== Gallus gallus SOAT1 O-acyltransferase ==

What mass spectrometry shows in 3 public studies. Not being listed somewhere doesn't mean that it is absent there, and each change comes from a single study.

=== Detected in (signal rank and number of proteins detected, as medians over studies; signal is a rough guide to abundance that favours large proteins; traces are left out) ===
• midbrain  no. 2500 of 5800 (1 study)
• chondrogenic micromass culture  no. 2600 of 5900 (1 study)

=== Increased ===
• day 15 vs day 1 of chondrogenic culture [chondrogenic micromass cultures from chicken embryonic limb bud chondroprogenitor cells]: 2.2x (n=3)
• day 6 vs day 1 of chondrogenic culture [chondrogenic micromass cultures from chicken embryonic limb bud chondroprogenitor cells]: 1.7x (n=3)

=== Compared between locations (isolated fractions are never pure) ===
• migrasomes (collagen) vs cell body [Gallus gallus embryo cells]: 2.4x higher (n=3)